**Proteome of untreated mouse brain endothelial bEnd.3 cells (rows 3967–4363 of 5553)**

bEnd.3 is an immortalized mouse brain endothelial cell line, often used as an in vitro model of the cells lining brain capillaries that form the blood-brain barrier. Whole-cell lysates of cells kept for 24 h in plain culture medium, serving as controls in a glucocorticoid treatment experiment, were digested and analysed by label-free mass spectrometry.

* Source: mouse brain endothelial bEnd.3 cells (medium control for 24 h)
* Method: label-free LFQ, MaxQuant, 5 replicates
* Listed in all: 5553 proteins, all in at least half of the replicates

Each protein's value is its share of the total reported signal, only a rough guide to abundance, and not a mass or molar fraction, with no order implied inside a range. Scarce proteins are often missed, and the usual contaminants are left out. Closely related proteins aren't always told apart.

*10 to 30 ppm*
symbol	name
2200002D01Rik	RIKEN cDNA 2200002D01 gene
5730455P16Rik	Protein Njmu-R1
Adam15	Disintegrin and metalloproteinase domain-containing protein 15
Aldh1a7	Aldehyde dehydrogenase, cytosolic 1
Anapc13	Anaphase-promoting complex subunit 13
Anapc7	Anaphase-promoting complex subunit 7
Apbb1ip	Amyloid beta A4 precursor protein-binding family B member 1-interacting protein
Arhgap18	Rho GTPase-activating protein 18
Arl2	ADP-ribosylation factor-like protein 2
Arl6	ADP-ribosylation factor-like protein 6
Arl8a	ADP-ribosylation factor-like protein 8A
Armc1	Armadillo repeat-containing protein 1
Atg12	Ubiquitin-like protein ATG12
B2m	Beta-2-microglobulin
Bcl9l	B-cell CLL/lymphoma 9-like protein
Bnip3l	BCL2/adenovirus E1B 19 kDa protein-interacting protein 3-like
Bola3	BolA-like protein 3
Brap	BRCA1-associated protein
Bri3bp	BRI3-binding protein
C2cd2	C2 domain-containing protein 2
Ccm2l	Cerebral cavernous malformations 2 protein-like
Cdyl	Chromodomain Y-like protein
Cks1b	Cyclin-dependent kinases regulatory subunit 1
Cnksr3	Connector enhancer of kinase suppressor of ras 3
Col8a1	Collagen alpha-1(VIII) chain
Commd6	COMM domain-containing protein 6
Coq6	Ubiquinone biosynthesis monooxygenase COQ6, mitochondrial
Coq8b	Atypical kinase COQ8B, mitochondrial
Cpne8	Copine-8
Cpox	Oxygen-dependent coproporphyrinogen-III oxidase, mitochondrial
Ddx52	Probable ATP-dependent RNA helicase DDX52
Ddx55	ATP-dependent RNA helicase DDX55
Diablo	Diablo IAP-binding mitochondrial protein
Dis3l	DIS3-like exonuclease 1
Dpp7	Dipeptidyl peptidase 2
Ecd	Protein ecdysoneless homolog
Edem3	ER degradation-enhancing alpha-mannosidase-like protein 3
Efnb2	Ephrin-B2
Ehmt1	Histone-lysine N-methyltransferase EHMT1
Ehmt2	Histone-lysine N-methyltransferase EHMT2
Eif4enif1	Eukaryotic translation initiation factor 4E transporter
Elp6	Elongator complex protein 6
Exosc1	Exosome complex component CSL4
Fam168a	Protein FAM168A
Fam20b	Glycosaminoglycan xylosylkinase
Fam234a	Protein FAM234A
Fam98c	Family with sequence similarity 98, member C
Fbxo6	F-box only protein 6
Flrt2	Leucine-rich repeat transmembrane protein FLRT2
Fundc1	FUN14 domain-containing protein 1
Fyn	Tyrosine-protein kinase Fyn
Fyttd1	UAP56-interacting factor
Gkap1	G kinase-anchoring protein 1
Gmpr	GMP reductase 1
Gpaa1	GPI-anchor transamidase component GPAA1
Gpr107	Protein GPR107
Gtpbp3	5-taurinomethyluridine-[tRNA] synthase subunit GTPB3, mitochondrial
H6pd	GDH/6PGL endoplasmic bifunctional protein
Hdac7	Histone deacetylase 7
Iah1	Isoamyl acetate-hydrolyzing esterase 1 homolog
Ints15	Integrator complex subunit 15
Irf2bp2	Interferon regulatory factor 2-binding protein 2
Kctd12b	Potassium channel tetramerisation domain containing 12b
Kctd5	BTB/POZ domain-containing protein KCTD5
Keap1	Kelch-like ECH-associated protein 1
Kif1b	Kinesin-like protein KIF1B
Klhl9	Kelch-like protein 9
Lrrc8a	Volume-regulated anion channel subunit LRRC8A
Lrrk2	Leucine-rich repeat serine/threonine-protein kinase 2
Lsm5	U6 snRNA-associated Sm-like protein LSm5
Magt1	Dolichyl-diphosphooligosaccharide--protein glycosyltransferase subunit MAGT1
Map4k3	Mitogen-activated protein kinase kinase kinase kinase 3
Med23	Mediator of RNA polymerase II transcription subunit 23
Mipep	Mitochondrial intermediate peptidase
Mlf2	Myeloid leukemia factor 2
Mrpl2	Large ribosomal subunit protein uL2m
Mrps11	Small ribosomal subunit protein uS11m
Mrps24	Small ribosomal subunit protein uS3m
Mtatp6	ATP synthase F(0) complex subunit a
Mtnd4	NADH-ubiquinone oxidoreductase chain 4
Nat2	Arylamine N-acetyltransferase 2
Nav1	Neuron navigator 1
Nck2	Cytoplasmic protein NCK2
Ndufa3	NADH dehydrogenase [ubiquinone] 1 alpha subcomplex subunit 3
Ndufaf3	NADH dehydrogenase [ubiquinone] 1 alpha subcomplex assembly factor 3
Ndufaf4	NADH dehydrogenase [ubiquinone] 1 alpha subcomplex assembly factor 4
Nol7	U3 small nucleolar RNA-associated protein NOL7
Nudt18	8-oxo-dGDP phosphatase NUDT18
Pals1	Protein PALS1
Pan3	PAN2-PAN3 deadenylation complex subunit Pan3
Parp12	Protein mono-ADP-ribosyltransferase PARP12
Pcdhga9	Protocadherin gamma A9
Pcmtd1	Protein-L-isoaspartate O-methyltransferase domain-containing protein 1
Pcyt2	Ethanolamine-phosphate cytidylyltransferase
Pdcd2	Programmed cell death protein 2
Phactr4	Phosphatase and actin regulator 4
Phc2	Polyhomeotic-like protein 2
Pi4k2a	Phosphatidylinositol 4-kinase type 2-alpha
Pitpnc1	Cytoplasmic phosphatidylinositol transfer protein 1
Pld1	Phospholipase D1
Plscr3	Phospholipid scramblase 3
Pogz	Pogo transposable element with ZNF domain
Poldip2	Polymerase delta-interacting protein 2
Ppp6r2	Serine/threonine-protein phosphatase 6 regulatory subunit 2
Ppt2	Lysosomal thioesterase PPT2
Prkrip1	PRKR-interacting protein 1
Rab27b	Ras-related protein Rab-27B
Rab31	Ras-related protein Rab-31
Rab34	Ras-related protein Rab-34
Rabggtb	Geranylgeranyl transferase type-2 subunit beta
Ranbp9	Ran-binding protein 9
Rbpms2	RNA-binding protein with multiple splicing 2
Robo4	Roundabout homolog 4
Rpf1	Ribosome production factor 1
Rrp36	Ribosomal RNA processing protein 36 homolog
Sdhaf4	Succinate dehydrogenase assembly factor 4, mitochondrial
Sec61g	Protein transport protein Sec61 subunit gamma
Slc29a1	Equilibrative nucleoside transporter 1
Smarcb1	SWI/SNF-related matrix-associated actin-dependent regulator of chromatin subfamily B member 1
Smyd3	Histone-lysine N-methyltransferase SMYD3
Snx33	Sorting nexin-33
Stap2	Signal-transducing adaptor protein 2
Synrg	Synergin gamma
Tax1bp1	Tax1-binding protein 1 homolog
Tdrd3	Tudor domain-containing protein 3
Tek	Angiopoietin-1 receptor
Timm29	Mitochondrial import inner membrane translocase subunit Tim29
Tmem167a	Protein kish-A
Tnfrsf23	Tumor necrosis factor receptor superfamily member 23
Tor4a	Torsin-4A
Traf2	TNF receptor-associated factor 2
Trip13	Pachytene checkpoint protein 2 homolog
Trip4	Activating signal cointegrator 1
Ttc28	Tetratricopeptide repeat protein 28
Uevld	Ubiquitin-conjugating enzyme E2 variant 3
Upf3b	UPF3 regulator of nonsense transcripts homolog B (yeast)
Usp40	Ubiquitin carboxyl-terminal hydrolase 40
Vldlr	Very low-density lipoprotein receptor
Vps37c	Vacuolar protein sorting-associated protein 37C
Zfand6	AN1-type zinc finger protein 6
Zmiz1	Zinc finger MIZ domain-containing protein 1
Zyg11b	Protein zyg-11 homolog B

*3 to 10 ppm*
symbol	protein
Abcc4	ATP-binding cassette sub-family C member 4
Abcd1	ATP-binding cassette sub-family D member 1
Acsl1	Long-chain-fatty-acid--CoA ligase 1
Acy3	N-acyl-aromatic-L-amino acid amidohydrolase (carboxylate-forming)
Adissp	Adipose-secreted signaling protein
Aftph	Aftiphilin
Agap3	Arf-GAP with GTPase, ANK repeat and PH domain-containing protein 3
Aif1l	Allograft inflammatory factor 1-like
Akap10	A-kinase anchor protein 10, mitochondrial
Akap8l	A-kinase anchor protein 8-like
Alkbh5	RNA demethylase ALKBH5
Ankhd1	Ankyrin repeat and KH domain containing 1
Ankzf1	tRNA endonuclease ANKZF1
Antkmt	Adenine nucleotide translocase lysine N-methyltransferase
Arfrp1	ADP-ribosylation factor-related protein 1
Arpc1a	Actin-related protein 2/3 complex subunit 1A
Arsb	Arylsulfatase B
Asah2	Neutral ceramidase
Atf2	Cyclic AMP-dependent transcription factor ATF-2
B4galt4	Beta-1,4-galactosyltransferase 4
Baz1a	Bromodomain adjacent to zinc finger domain protein 1A
Bbc3	Bcl-2-binding component 3
Bcap29	B-cell receptor-associated protein 29
Bcat1	Branched-chain-amino-acid aminotransferase, cytosolic
Bltp3b	Bridge-like lipid transfer protein family member 3B
Bnip2	BCL2/adenovirus E1B 19 kDa protein-interacting protein 2
Bod1	Biorientation of chromosomes in cell division protein 1
Borcs5	BLOC-1-related complex subunit 5
Brd3	Bromodomain-containing protein 3
Carmil1	F-actin-uncapping protein LRRC16A
Carnmt1	Carnosine N-methyltransferase
Castor1	Cytosolic arginine sensor for mTORC1 subunit 1
Ccdc51	Mitochondrial potassium channel
Ccdc85c	Coiled-coil domain-containing protein 85C
Ccnyl1	Cyclin-Y-like protein 1
Cd99l2	CD99 antigen-like protein 2
Cdc37l1	Hsp90 co-chaperone Cdc37-like 1
Cdk7	Cyclin-dependent kinase 7
Cdkn2a	Cyclin-dependent kinase inhibitor 2A
Cenpv	Centromere protein V
Chd3	Chromodomain helicase DNA binding protein 3
Chek2	Serine/threonine-protein kinase Chk2
Chmp1b2/Chmp1b1	Charged multivesicular body protein 1B2
Chst14	Carbohydrate sulfotransferase 14
Cnot7	CCR4-NOT transcription complex subunit 7
Cog8	Conserved oligomeric Golgi complex subunit 8
Copz2	Coatomer subunit zeta-2
Cpq	Carboxypeptidase Q
Cyria	CYFIP-related Rac1 interactor A
Dapk2	Death-associated protein kinase 2
Daxx	Death domain-associated protein 6
Dchs1	Protocadherin-16
Ddx31	ATP-dependent DNA helicase DDX31
Decr2	Peroxisomal 2,4-dienoyl-CoA reductase [(3E)-enoyl-CoA-producing]
Dgkz	Diacylglycerol kinase zeta
Dnajc11	DnaJ homolog subfamily C member 11
Dpp8	Dipeptidyl peptidase 8
Dus2	tRNA-dihydrouridine(20) synthase [NAD(P)+]-like
Dym	Dymeclin
Eef2k	Eukaryotic elongation factor 2 kinase
Eif2ak4	eIF-2-alpha kinase GCN2
Eif4e2	Eukaryotic translation initiation factor 4E type 2
Elk3	ETS domain-containing protein Elk-3
Erbb2	Receptor tyrosine-protein kinase erbB-2
Ercc4	DNA repair endonuclease XPF
Erlin1	Erlin-1
Etnk1	Ethanolamine kinase 1
Fam171a2	Protein FAM171A2
Fam210a	Protein FAM210A
Fam50a	Protein FAM50A
Fars2	Phenylalanine--tRNA ligase, mitochondrial
Fbxl18	F-box and leucine-rich repeat protein 18
Fbxl8	F-box/LRR-repeat protein 8
Fbxo4	F-box only protein 4
Fbxo7	F-box only protein 7
Fez2	Fasciculation and elongation protein zeta-2
Fkbp11	Peptidyl-prolyl cis-trans isomerase FKBP11
Fn3krp	Ketosamine-3-kinase
Fntb	Protein farnesyltransferase subunit beta
Fut11	GDP-fucose protein O-fucosyltransferase 4
Gabpb1	GA-binding protein subunit beta-1
Ganc	Neutral alpha-glucosidase C
Gas2l1	GAS2-like protein 1
Gbp3	Guanylate-binding protein 3
Gcc1	GRIP and coiled-coil domain-containing protein 1
Get1	Guided entry of tail-anchored proteins factor 1
Gfm2	Ribosome-releasing factor 2, mitochondrial
Gimap9	GTPase IMAP family member 9
Gins3	DNA replication complex GINS protein PSF3
Gk	Glycerol kinase
Gmfg	Glia maturation factor gamma
Gng10	Guanine nucleotide-binding protein G(I)/G(S)/G(O) subunit gamma-10
Gnl3l	Guanine nucleotide-binding protein-like 3-like protein
Gnpat	Dihydroxyacetone phosphate acyltransferase
Gnpnat1	Glucosamine 6-phosphate N-acetyltransferase
Golga7	Golgin subfamily A member 7
Gorasp1	Golgi reassembly-stacking protein 1
Gstt2	Glutathione S-transferase theta-2
Gtse1	G2 and S phase-expressed protein 1
Hgh1	Protein HGH1 homolog
Hykk	Hydroxylysine kinase
Igtp	Immunity-related GTPase family M protein 3
Insr	Insulin receptor
Ints10	Integrator complex subunit 10
Ints11	Integrator complex subunit 11
Ints12	Integrator complex subunit 12
Ints8	Integrator complex subunit 8
Irak4	Interleukin-1 receptor-associated kinase 4
Ireb2	Iron-responsive element-binding protein 2
Itfg1	T-cell immunomodulatory protein
Jmjd6	Bifunctional arginine demethylase and lysyl-hydroxylase JMJD6
Kbtbd2	Kelch repeat and BTB domain-containing protein 2
Kidins220	Kinase D-interacting substrate of 220 kDa
Kirrel1	Kin of IRRE-like protein 1
Knop1	Lysine-rich nucleolar protein 1
Lgals3	Galectin-3
Lims2	LIM and senescent cell antigen-like-containing domain protein 2
Lsm14b	Protein LSM14 homolog B
Ltv1	Protein LTV1 homolog
Lysmd2	LysM and putative peptidoglycan-binding domain-containing protein 2
Mad2l1bp	MAD2L1-binding protein
Mapk8	Mitogen-activated protein kinase 8
Mboat7	Membrane-bound acylglycerophosphatidylinositol O-acyltransferase MBOAT7
Med17	Mediator of RNA polymerase II transcription subunit 17
Med22	Mediator of RNA polymerase II transcription subunit 22
Med24	Mediator of RNA polymerase II transcription subunit 24
Med28	Mediator of RNA polymerase II transcription subunit 28
Med29	Mediator of RNA polymerase II transcription subunit 29
Mettl1	tRNA (guanine-N(7)-)-methyltransferase
Mff	Mitochondrial fission factor
Mindy1	Ubiquitin carboxyl-terminal hydrolase MINDY-1
Mnat1	CDK-activating kinase assembly factor MAT1
Mphosph10	U3 small nucleolar ribonucleoprotein protein MPP10
Mrm3	rRNA methyltransferase 3, mitochondrial
Mrpl23	Large ribosomal subunit protein uL23m
Mrpl32	Large ribosomal subunit protein bL32m
Mrpl54	Large ribosomal subunit protein mL54
Mrpl55	Large ribosomal subunit protein mL55
Msra	Mitochondrial peptide methionine sulfoxide reductase
Mttp	Microsomal triglyceride transfer protein large subunit
Mvb12a	Multivesicular body subunit 12A
Mvk	Mevalonate kinase
Mycbp2	E3 ubiquitin-protein ligase MYCBP2
Naa30	N-alpha-acetyltransferase 30
Nanp	N-acylneuraminate-9-phosphatase
Nbn	Nibrin
Neu3	Sialidase-3
Nol4l	Nucleolar protein 4-like
Nt5dc3	5'-nucleotidase domain-containing protein 3
Nudt16	U8 snoRNA-decapping enzyme
Nudt7	Peroxisomal coenzyme A diphosphatase NUDT7
Orc2	Origin recognition complex subunit 2
Otud7b	OTU domain-containing protein 7B
Parg	Poly(ADP-ribose) glycohydrolase
Parp4	Protein mono-ADP-ribosyltransferase PARP4
Pbxip1	Pre-B-cell leukemia transcription factor-interacting protein 1
Pgghg	Protein-glucosylgalactosylhydroxylysine glucosidase
Phf3	PHD finger protein 3
Phlda3	Pleckstrin homology-like domain family A member 3
Pigk	GPI-anchor transamidase
Plcb4	Phosphoinositide phospholipase C
Plin2	Perilipin-2
Pno1	RNA-binding protein PNO1
Ppie	Peptidyl-prolyl cis-trans isomerase E
Prcc	Papillary Renal Cell carcinoma (Translocation-associated)
Prpf39	Pre-mRNA-processing factor 39
ptchd1	Patched domain-containing protein 1
Q3U6N9	UPF0488 protein C8orf33 homolog
Q80X32	UPF0461 protein C5orf24 homolog
Qsox2	Sulfhydryl oxidase 2
Rabepk	Rab9 effector protein with kelch motifs
Racgap1	Rac GTPase-activating protein 1
Rasal2	RAS protein activator like 2
Rbm34	RNA-binding protein 34
Rbm5	RNA-binding protein 5
Rbsn	Rabenosyn-5
Reep3	Receptor expression-enhancing protein 3
Rgs19	Regulator of G-protein signaling 19
Rmc1	Regulator of MON1-CCZ1 complex
Rmdn1	Regulator of microtubule dynamics protein 1
Rnaseh2b	Ribonuclease H2 subunit B
Rnaseh2c	Ribonuclease H2 subunit C
Rnf113a2	Ring finger protein 113A2
Rpap1	RNA polymerase II-associated protein 1
Rpp25l	Ribonuclease P protein subunit p25-like protein
Rpp40	Ribonuclease P protein subunit p40
Rps6kb1	Ribosomal protein S6 kinase beta-1
Samd4a	Protein Smaug homolog 1
Scamp4	Secretory carrier-associated membrane protein 4
Scyl3	Protein-associating with the carboxyl-terminal domain of ezrin
Sdad1	Protein SDA1 homolog
Sec61a2	Protein transport protein Sec61 subunit alpha isoform 2
Selenot	Thioredoxin reductase-like selenoprotein T
Senp1	Sentrin-specific protease 1
Sgpl1	Sphingosine-1-phosphate lyase 1
Sirpa	Tyrosine-protein phosphatase non-receptor type substrate 1
Slc25a17	Peroxisomal membrane protein PMP34
Slc25a40	Mitochondrial glutathione transporter SLC25A40
Slc35f6	Solute carrier family 35 member F6
Slfn9	Schlafen family member 9
Smarcc1	SWI/SNF complex subunit SMARCC1
Smg8	Nonsense-mediated mRNA decay factor SMG8
Snapin	SNARE-associated protein Snapin
Snrpf	Small nuclear ribonucleoprotein F
Spg21	Maspardin
Sphk2	Sphingosine kinase 2
Stard5	StAR-related lipid transfer protein 5
Stx18	Syntaxin-18
Szrd1	SUZ RNA-binding domain-containing
Tab1	TGF-beta-activated kinase 1 and MAP3K7-binding protein 1
Tamm41	Phosphatidate cytidylyltransferase, mitochondrial
Tapt1	Transmembrane anterior posterior transformation protein 1
Tcf12	Transcription factor 12
Tefm	Transcription elongation factor, mitochondrial
Terf2	Telomeric repeat-binding factor 2
Terf2ip	Telomeric repeat-binding factor 2-interacting protein 1
Tfeb	Transcription factor EB
Tle5	TLE family member 5
Tlk2	Serine/threonine-protein kinase tousled-like 2
Tm6sf1	Transmembrane 6 superfamily member 1
Tma16	Translation machinery-associated protein 16
Tmem106b	Transmembrane protein 106B
Tmem63a	Mechanosensitive cation channel TMEM63A
Toe1	Target of EGR1 protein 1
Tpst2	Protein-tyrosine sulfotransferase 2
Trappc2b	Trafficking protein particle complex 2B
Tsen54	tRNA-splicing endonuclease subunit Sen54
Tst	Thiosulfate sulfurtransferase
Ttc5	Tetratricopeptide repeat protein 5
Txnrd2	Thioredoxin reductase 2, mitochondrial
Uap1	UDP-N-acetylhexosamine pyrophosphorylase
Ubac1	Ubiquitin-associated domain-containing protein 1
Ube2h	Ubiquitin-conjugating enzyme E2 H
Uchl1	Ubiquitin carboxyl-terminal hydrolase isozyme L1
Unc119b	Protein unc-119 homolog B
Usp16	Ubiquitin carboxyl-terminal hydrolase 16
Utp11	Probable U3 small nucleolar RNA-associated protein 11
Vma22	Vacuolar ATPase assembly protein VMA22
Vps13a	Intermembrane lipid transfer protein VPS13A
Vrk2	Serine/threonine-protein kinase VRK2
Vrk3	Serine/threonine-protein kinase VRK3
Vti1a	Vesicle transport through interaction with t-SNAREs homolog 1A
Wdr3	WD repeat-containing protein 3
Wdr48	WD repeat-containing protein 48
Wdr91	WD repeat-containing protein 91
Wfs1	Wolframin
Xxylt1	Xyloside xylosyltransferase 1
Yif1a	Protein YIF1A
Ypel5	Protein yippee-like 5
Zc3h13	Zinc finger CCCH domain-containing protein 13
Zcchc24	Zinc finger CCHC domain-containing protein 24
Zdhhc13	Palmitoyltransferase ZDHHC13
Zmat3	Zinc finger matrin-type protein 3
Znf330	Zinc finger protein 330
Znf622	Cytoplasmic 60S subunit biogenesis factor ZNF622